Cldn5 – Claudin-5 in Mus musculus

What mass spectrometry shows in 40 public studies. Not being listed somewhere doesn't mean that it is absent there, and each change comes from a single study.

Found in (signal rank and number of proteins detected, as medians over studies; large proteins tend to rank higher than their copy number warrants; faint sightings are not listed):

- glomeruli [no. 1600 of 9700 (1 study)]
- brain endothelial cells [no. 1100 of 4300 (5 studies, 700 to 2000)]
- liver sinusoidal endothelial cells [no. 1700 of 6500 (1 study)]
- lung [no. 1600 of 6000 (14 studies, middle half 1100 to 2300)]
- podocytes [no. 1300 of 3500 (1 study)]
- glomerulus [no. 1600 of 5100 (2 studies, 920 to 2200)]
- microglia [no. 2700 of 7800 (2 studies, 2600 to 2900)]
- forebrain [no. 2700 of 7600 (1 study)]
- superior mesenteric artery [no. 1600 of 2400 (1 study)]
- subcutaneous adipose tissue [no. 3400 of 8700 (1 study)]
- circle of Willis [no. 2300 of 4000 (1 study)]
- subcutaneous white adipose tissue [no. 3000 of 6100 (1 study)]
- visceral adipose tissue [no. 3600 of 8700 (1 study)]
- gonadal adipose tissue [no. 3200 of 6400 (1 study)]
- skeletal muscle [no. 3700 of 7500 (2 studies, 3500 to 3800)]
- brown adipose tissue [no. 3700 of 6300 (2 studies, 3200 to 4200)]
- cerebral cortex [no. 4400 of 8600 (1 study)]
- brain [no. 4500 of 7800 (3 studies, 3400 to 6600)]
- kidney glomerulus [no. 5000 of 8800 (1 study)]
- spleen [no. 5200 of 8300 (3 studies, 4500 to 5400)]
- liver [no. 5400 of 8800 (2 studies, 4700 to 6100)]

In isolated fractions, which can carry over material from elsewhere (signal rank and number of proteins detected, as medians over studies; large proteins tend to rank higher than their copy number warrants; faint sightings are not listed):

- brain microvessels, microvascular fragments [no. 62 of 9100 (1 study)]
- small intestinal epithelial cells, membranes [no. 1300 of 6400 (1 study)]

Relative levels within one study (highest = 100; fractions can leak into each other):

- podocytes 100
- lung 100
- lung 100, subcutaneous white adipose tissue 29, gonadal adipose tissue 28, brain 13

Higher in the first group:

- Compound 27 Elovl1 inhibitor (7 days) vs vehicle [membrane fraction of bone marrow cells from INR leukemic mice co-cultured with bone marrow endothelial cells]: 2x (n=3)

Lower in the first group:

- 4 weeks vs 1 week of age [kidney of C57BL/6J mice]: 3.3x (n=10)
- CCl4 vs olive oil control [liver of male C57BL/6 mice]: 1.4x (n=3)
- bleomycin vs saline, in Vcan heterozygous mice [lung tissue of mice]: 1.9x (n=3)
- bleomycin (21 days) vs PBS, in wild type [lung of adult C57BL/6J mice]: 1.7x (n=3)
- 4 weeks vs 1 week of age [spleen of C57BL/6J mice]: 1.9x (n=10)
- smooth muscle-specific LRP1 knockout vs wild type [superior mesenteric artery of 14-week-old mice]: quantified only in wild type (n=4)

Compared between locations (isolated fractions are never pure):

- brain capillary fraction vs whole brain lysate [Mus musculus]: 23x higher (n=4)
- isolated brain endothelial cells vs full brain tissue [Mus musculus]: quantified only in Brain endothelial cells (n=4)
- lung vs kidney [Mus musculus]: quantified only in lung (n=3)
- podocytes vs endothelial cells [Mus musculus]: quantified only in podocyte (n=5)